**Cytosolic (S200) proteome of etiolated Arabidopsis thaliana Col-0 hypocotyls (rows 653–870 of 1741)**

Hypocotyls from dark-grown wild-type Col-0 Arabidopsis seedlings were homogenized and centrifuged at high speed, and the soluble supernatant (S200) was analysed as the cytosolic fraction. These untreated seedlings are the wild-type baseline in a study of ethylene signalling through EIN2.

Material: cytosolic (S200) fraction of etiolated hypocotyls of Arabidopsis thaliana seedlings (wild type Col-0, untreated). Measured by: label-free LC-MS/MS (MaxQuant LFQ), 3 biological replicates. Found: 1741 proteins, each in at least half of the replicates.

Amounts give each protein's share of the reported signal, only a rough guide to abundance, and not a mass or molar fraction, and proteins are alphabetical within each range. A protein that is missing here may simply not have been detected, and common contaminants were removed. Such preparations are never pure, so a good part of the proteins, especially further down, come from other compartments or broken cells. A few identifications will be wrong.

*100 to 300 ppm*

| Gene name | Protein | Annotated in |
| --- | --- | --- |
| ACLA-1 | ATP-citrate synthase alpha chain protein 1 | cytoplasm and cytosol |
| ACS | Acetyl-coenzyme A synthetase, chloroplastic/glyoxysomal | plastid and chloroplast |
| AGT2 | Alanine--glyoxylate aminotransferase 2 homolog 1, mitochondrial | mitochondrion |
| AHA2/AHA1 | ATPase 2, plasma membrane-type | cell membrane |
| AIR12 | Auxin-induced in root cultures protein 12 | cell membrane |
| AKR4C10 | Aldo-keto reductase family 4 member C10 |  |
| ALDH5F1 | Succinate-semialdehyde dehydrogenase, mitochondrial | mitochondrion |
| ALS | Acetolactate synthase, chloroplastic | plastid and chloroplast |
| AOR | NADPH-dependent alkenal/one oxidoreductase, chloroplastic | plastid and chloroplast |
| ASNAP2 | Alpha-soluble NSF attachment protein 2 | membrane |
| At1g07080 | At1g07080/F10K1_15 |  |
| At1g08110 | Lactoylglutathione lyase |  |
| At1g09620 | Leucine--tRNA ligase, cytoplasmic | cytoplasm and cytosol |
| At1g16350 | Inosine-5'-monophosphate dehydrogenase 2 | cytoplasm |
| AT1G17100.1 |  |  |
| At1g18270 | Ketose-bisphosphate aldolase class-II family protein |  |
| At1g19130 | RmlC-like jelly roll fold protein |  |
| At1g21670 | (thale cress) hypothetical protein |  |
| At1g28660 | GDSL esterase/lipase At1g28660 | secreted |
| At1g29350 | RNA polymerase II degradation factor-like protein (DUF1296) |  |
| At1g29880 | Glycine--tRNA ligase, mitochondrial 1 | mitochondrion and cytoplasm |
| At1g56190 | Phosphoglycerate kinase 2, chloroplastic | plastid and chloroplast |
| At1g62640 | Beta-ketoacyl-[acyl-carrier-protein] synthase III, chloroplastic | plastid and chloroplast |
| At1g63660 | GMP synthase [glutamine-hydrolyzing] |  |
| At1g66430 | Probable fructokinase-6, chloroplastic | plastid and chloroplast |
| At1g72550 | Phenylalanine--tRNA ligase beta subunit, cytoplasmic | cytoplasm and cytosol |
| AT1G74910.3 |  |  |
| At1g76140 | Prolyl endopeptidase |  |
| At2g21390 | Coatomer subunit alpha-2 | cytoplasm and Golgi |
| At2g21530 | At2g21530 |  |
| At2g21620 | (thale cress) hypothetical protein |  |
| At2g23120 | Expressed protein |  |
| At2g33210 | Chaperonin CPN60-like 1, mitochondrial | mitochondrion |
| At2g35040 | MGS-like domain-containing protein |  |
| At2g40600 | Appr-1-p processing enzyme family protein |  |
| At3g01520 | Universal stress protein A-like protein |  |
| At3g04710 | (thale cress) hypothetical protein |  |
| At3g04780 | PITH domain-containing protein At3g04780 |  |
| At3g05260 | Glucose and ribitol dehydrogenase homolog 2 |  |
| At3g06610 | DNA-binding enhancer protein-like protein |  |
| At3g06770 | Pectin lyase-like superfamily protein |  |
| AT3G07720.1 |  |  |
| At3g15980 | Coatomer subunit beta'-3 | cytoplasm and Golgi |
| At3g26720 | Alpha-mannosidase At3g26720 |  |
| At3g47590 | Alpha/beta-Hydrolases superfamily protein |  |
| At3g48460 | GDSL esterase/lipase At3g48460 | secreted |
| At4g09040 | Uncharacterized protein AT4g09040 |  |
| At4g13360 | 3-hydroxyisobutyryl-CoA hydrolase-like protein 3, mitochondrial | mitochondrion |
| AT4G17100.1 |  |  |
| At4g21020 | Late embryogenesis abundant protein (LEA) family protein |  |
| At4g21580 | Enoyl reductase (ER) domain-containing protein |  |
| At4g33640 | Costars family protein At4g33640 |  |
| At4g37300 | (thale cress) hypothetical protein |  |
| At5g04420 | Acyl-CoA-binding domain-containing protein |  |
| At5g04710 | aspartyl aminopeptidase |  |
| AT5G08570.1 |  |  |
| At5g10920 | Argininosuccinate lyase, chloroplastic | plastid and chloroplast |
| At5g14590 | Isocitrate dehydrogenase [NADP], chloroplastic/mitochondrial | plastid and chloroplast |
| At5g16450 | Putative 4-hydroxy-4-methyl-2-oxoglutarate aldolase 2 |  |
| At5g23830 | MD-2-related lipid-recognition domain-containing protein |  |
| AT5G36210.1 |  |  |
| AT5G38530.1 |  |  |
| At5g43830 | DUF3700 domain-containing protein |  |
| At5g52840 | Probable NADH dehydrogenase [ubiquinone] 1 alpha subcomplex subunit 5, mitochondrial | mitochondrion |
| AT5G54760.3 |  |  |
| At5g58330 | Malate dehydrogenase [NADP], chloroplastic | plastid and chloroplast |
| AT5G60160.1 |  |  |
| At5g64130 | (thale cress) hypothetical protein |  |
| At5g64250 | Uncharacterized protein |  |
| BGAL5 | Beta-galactosidase 5 | secreted and extracellular space |
| BGLU22 | Beta-glucosidase 22 | endoplasmic reticulum |
| BXL6 | Probable beta-D-xylosidase 6 | secreted and extracellular space |
| CBSX3 | CBS domain-containing protein CBSX3, mitochondrial | mitochondrion |
| CCT1 | T-complex protein 1 subunit alpha | cytoplasm |
| CCT4 | T-complex protein 1 subunit delta | cytoplasm |
| CCT6A/CCT6B | T-complex protein 1 subunit zeta 1 | cytoplasm |
| CHLI2 | Magnesium-chelatase subunit ChlI-2, chloroplastic | plastid and chloroplast |
| CINV1 | Alkaline/neutral invertase CINV1 | cytoplasm and cytosol |
| CLPC2 | Chaperone protein ClpC2, chloroplastic | plastid and chloroplast |
| CLPP4 | ATP-dependent Clp protease proteolytic subunit 4, chloroplastic | plastid and chloroplast |
| CLPP5 | ATP-dependent Clp protease proteolytic subunit 5, chloroplastic | plastid and chloroplast |
| COX6B-1 | Cytochrome c oxidase subunit 6b-1 | mitochondrion |
| CPN10-1 | 10 kDa chaperonin 1, chloroplastic | plastid and chloroplast |
| CPN60B2 | Chaperonin 60 subunit beta 2, chloroplastic | plastid and chloroplast |
| CPRD49 | GDSL esterase/lipase CPRD49 | secreted |
| CXE12 | Probable carboxylesterase 12 |  |
| CYCLASE1 | Cyclase-like protein 1 | secreted and extracellular space |
| CYP19-2 | Peptidyl-prolyl cis-trans isomerase CYP19-2 | cytoplasm |
| CYP19-3 | Peptidyl-prolyl cis-trans isomerase CYP19-3 | cytoplasm |
| CYP19-4 | Peptidyl-prolyl cis-trans isomerase CYP19-4 | cytoplasm and membrane |
| CYS4 | Cysteine proteinase inhibitor 4 | secreted |
| DDI1 | Protein DNA-DAMAGE INDUCIBLE 1 | cytoplasm and cytosol |
| DEGP7 | Protease Do-like 7 | cytoplasm |
| DELTA-OAT | Ornithine aminotransferase, mitochondrial | mitochondrion |
| DHAR2 | Glutathione S-transferase DHAR2 | cytoplasm and cytosol |
| DHAR3 | Glutathione S-transferase DHAR3, chloroplastic | plastid and chloroplast |
| DHQS | 3-dehydroquinate synthase, chloroplastic | plastid and chloroplast |
| DOX1 | Alpha-dioxygenase 1 | lipid droplet |
| DXR | 1-deoxy-D-xylulose 5-phosphate reductoisomerase, chloroplastic | plastid and chloroplast |
| ECP63 | Late embryogenesis abundant protein ECP63 |  |
| EDD1 | Glycine--tRNA ligase, chloroplastic/mitochondrial 2 | plastid and chloroplast |
| EMB86 | Alanine--tRNA ligase, chloroplastic/mitochondrial | plastid and chloroplast |
| ENODL2 | Early nodulin-like protein 2 | cell membrane |
| ENODL8 | Early nodulin-like protein 8 | cell membrane |
| FAH | Fumarylacetoacetase |  |
| FKBP15-2 | Peptidyl-prolyl cis-trans isomerase FKBP15-2 | endoplasmic reticulum |
| FLA17 | Fasciclin-like arabinogalactan protein 17 | secreted |
| FUC95A | Alpha-L-fucosidase 2 | secreted and extracellular space |
| GAD2 | Glutamate decarboxylase 2 |  |
| GAPB | Glyceraldehyde-3-phosphate dehydrogenase GAPB, chloroplastic | plastid and chloroplast |
| GC5 | Golgin candidate 5 | Golgi and cytoplasm |
| GDPDL4 | Glycerophosphodiester phosphodiesterase GDPDL4 | cell membrane |
| GGAT2 | Glutamate--glyoxylate aminotransferase 2 | peroxisome |
| GLCNAC1PUT1 | UDP-N-acetylglucosamine diphosphorylase 1 |  |
| GLL23 | Inactive GDSL esterase/lipase-like protein 23 | endoplasmic reticulum |
| GLX2-2 | Hydroxyacylglutathione hydrolase cytoplasmic | cytoplasm |
| GLYR1 | Glyoxylate/succinic semialdehyde reductase 1 | cytoplasm and cytosol |
| GPX2 | Probable glutathione peroxidase 2 | cytoplasm and cytosol |
| GRF9 | 14-3-3-like protein GF14 mu | nucleus and cytoplasm |
| GSA1 | Glutamate-1-semialdehyde 2,1-aminomutase 1, chloroplastic | plastid and chloroplast |
| GSDA | Guanosine deaminase | cytoplasm and nucleus |
| GSTF7/GSTF6 | Glutathione S-transferase F7 | cytoplasm and cytosol |
| GSTU26 | Glutathione S-transferase U26 | cytoplasm and cytosol |
| HISN1A | ATP phosphoribosyltransferase 1, chloroplastic | plastid and chloroplast |
| HSP70-17 | Heat shock 70 kDa protein 17 | endoplasmic reticulum |
| HSP70-8 | Heat shock 70 kDa protein 8 |  |
| IDH1 | Isocitrate dehydrogenase [NAD] regulatory subunit 1, mitochondrial | mitochondrion |
| IMPA2 | Importin subunit alpha-2 | nucleus |
| ISS1 | Aromatic aminotransferase ISS1 | cytoplasm |
| KDSA1 | 2-dehydro-3-deoxyphosphooctonate aldolase 1 | cytoplasm |
| KTI4 | Kunitz trypsin inhibitor 4 | endoplasmic reticulum |
| KTI5 | Kunitz trypsin inhibitor 5 | endoplasmic reticulum |
| LAP2 | Leucine aminopeptidase 2, chloroplastic | plastid and chloroplast |
| LEA29 | Late embryogenesis abundant protein 29 | cytoplasm and cytosol |
| LFNR2 | Ferredoxin--NADP reductase, leaf isozyme 2, chloroplastic | plastid and chloroplast |
| LKHA4 | Leucine aminopeptidase | cytoplasm |
| LSM3B | Sm-like protein LSM3B | cytoplasm and nucleus |
| LTPG31 | Non-specific lipid transfer protein GPI-anchored 31 | cell membrane |
| MSI4 | WD-40 repeat-containing protein MSI4 | nucleus |
| MTACP2 | Acyl carrier protein 2, mitochondrial | mitochondrion |
| MTK | Methylthioribose kinase |  |
| MTN1 | 5'-methylthioadenosine nucleosidase |  |
| NADP-ME1 | NADP-dependent malic enzyme 1 | cytoplasm |
| NAP1;2 | Nucleosome assembly protein 1;2 | nucleus and cytoplasm |
| NDPK2 | Nucleoside diphosphate kinase II, chloroplastic | plastid and chloroplast |
| NDPK3 | Nucleoside diphosphate kinase III, chloroplastic/mitochondrial | plastid and chloroplast |
| NIFS1 | Cysteine desulfurase, mitochondrial | mitochondrion |
| NLP3 | Omega-amidase, chloroplastic | plastid and chloroplast |
| NRP1/NRP2 | NAP1-related protein 1 | cytoplasm and nucleus |
| NTF2B | Nuclear transport factor 2B | cytoplasm and nucleus |
| OVA6 | Proline--tRNA ligase, chloroplastic/mitochondrial | plastid and chloroplast |
| PAB2 | Polyadenylate-binding protein 2 | cytoplasm and nucleus |
| PAC1 | Proteasome subunit alpha type-4-A | cytoplasm and nucleus |
| PAE1 | Proteasome subunit alpha type-5-A | cytoplasm and nucleus |
| PARP3 | Protein ADP-ribosyltransferase PARP3 | nucleus |
| PBC1 | Proteasome subunit beta type-3-A | cytoplasm and nucleus |
| PBD2 | Proteasome subunit beta type-2-B | cytoplasm and nucleus |
| PBE1 | Proteasome subunit beta type-5-A | cytoplasm and nucleus |
| PDH-E1 BETA | Pyruvate dehydrogenase E1 component subunit beta-2, chloroplastic | plastid and chloroplast |
| PER1 | 1-Cys peroxiredoxin PER1 | nucleus and cytoplasm |
| PER12 | Peroxidase 12 | secreted and vacuole |
| PER17 | Peroxidase 17 | secreted and vacuole |
| PHS1 | Alpha-glucan phosphorylase 1 | plastid and chloroplast |
| PHS2 | Alpha-glucan phosphorylase 2, cytosolic | cytoplasm |
| PHYA | Phytochrome A | cytoplasm and nucleus |
| PIP | Proline iminopeptidase | cytoplasm |
| PMDH1 | Malate dehydrogenase 1, peroxisomal | peroxisome |
| PME3 | Pectinesterase/pectinesterase inhibitor 3 | secreted and extracellular space |
| PNSL5 | Photosynthetic NDH subunit of lumenal location 5, chloroplastic | plastid and chloroplast |
| PP2AA1 | Serine/threonine-protein phosphatase 2A 65 kDa regulatory subunit A alpha isoform | cytoplasm and cytosol |
| PP2AB2 | Serine/threonine protein phosphatase 2A 55 kDa regulatory subunit B beta isoform |  |
| PSAT2 | Phosphoserine aminotransferase 2, chloroplastic | plastid and chloroplast |
| PSL5 | Probable glucan 1,3-alpha-glucosidase | endoplasmic reticulum |
| PYD2 | Dihydropyrimidinase | endoplasmic reticulum |
| PYD3 | Beta-ureidopropionase | cytoplasm |
| PYR1 | Abscisic acid receptor PYR1 | cytoplasm and cytosol |
| RACK1B | Small ribosomal subunit protein RACK1y |  |
| RAF1.1 | Rubisco accumulation factor 1.1, chloroplastic | plastid and chloroplast |
| RBP45C | Polyadenylate-binding protein RBP45C | nucleus |
| RBP47A/RBP47C/RBP47C' | Polyadenylate-binding protein RBP47A | nucleus and cytoplasmic granule |
| RD21C | Probable cysteine protease RD21C |  |
| RD29A | Low-temperature-induced 78 kDa protein | cytoplasm |
| RHM2 | Trifunctional UDP-glucose 4,6-dehydratase/UDP-4-keto-6-deoxy-D-glucose 3,5-epimerase/UDP-4-keto-L-rhamnose-reductase RHM2 |  |
| RPL10A/RPL10B | Large ribosomal subunit protein uL16z | cytoplasm and nucleus |
| RPL12A/RPL12B/RPL12C | Large ribosomal subunit protein uL11z |  |
| RPL13B | Large ribosomal subunit protein eL13z | cytoplasm |
| RPL15B/RPL15A | Large ribosomal subunit protein eL15y |  |
| RPL18C/RPL18B | Large ribosomal subunit protein eL18x |  |
| RPL19A | Large ribosomal subunit protein eL19x |  |
| RPL5A/RPL5B | Large ribosomal subunit protein uL18z | cytoplasm and nucleus |
| RPL7B | Large ribosomal subunit protein uL30y |  |
| RPN11 | 26S proteasome non-ATPase regulatory subunit 14 homolog |  |
| RPN13 | 26S proteasome regulatory subunit RPN13 | cytoplasm and nucleus |
| RPS11A/RPS11C/RPS11B | Small ribosomal subunit protein uS17z | cytoplasm |
| RPS12A | Small ribosomal subunit protein eS12z |  |
| RPS20A/RPS20B | Small ribosomal subunit protein uS10z/uS10x |  |
| RPS26C/RPS26A/RPS26B | Small ribosomal subunit protein eS26x |  |
| RPS4A/RPS4D/RPS4B | Small ribosomal subunit protein eS4z | cytoplasm |
| RPS5B | Small ribosomal subunit protein uS7y |  |
| SDR1 | (+)-neomenthol dehydrogenase | cytoplasm |
| SEC13B | Protein transport protein SEC13 homolog B | Golgi and endoplasmic reticulum |
| SEC31B | Protein transport protein SEC31 homolog B | Golgi and endoplasmic reticulum |
| SHM2 | Serine hydroxymethyltransferase 2, mitochondrial | mitochondrion |
| SKU5 | Monocopper oxidase-like protein SKU5 | secreted and cell wall |
| SPDSYN2 | Spermidine synthase 2 |  |
| SSU1 | 3-isopropylmalate dehydratase small subunit 1 | plastid and chloroplast |
| STIC2 | Nucleoid-associated protein At2g24020, chloroplastic | plastid and chloroplast |
| STR18 | Thiosulfate sulfurtransferase 18 | cytoplasm |
| TFCA | Tubulin-folding cofactor A |  |
| THFS | Formate--tetrahydrofolate ligase |  |
| TIG | Trigger factor-like protein TIG, Chloroplastic | plastid and chloroplast |
| TIL | Temperature-induced lipocalin-1 | cell membrane and cytoplasm |
| TUBB1 | Tubulin beta-1 chain | cytoplasm and cytoskeleton |
| TUBB9 | Tubulin beta-9 chain | cytoplasm and cytoskeleton |
| VLN2 | Villin-2 | cytoplasm and cytoskeleton |
| WIN1 | Acetylornithine aminotransferase, chloroplastic/mitochondrial | plastid and chloroplast |
| XTH8 | Probable xyloglucan endotransglucosylase/hydrolase protein 8 | secreted and cell wall |
| XYL1 | Alpha-xylosidase 1 | secreted and cell wall |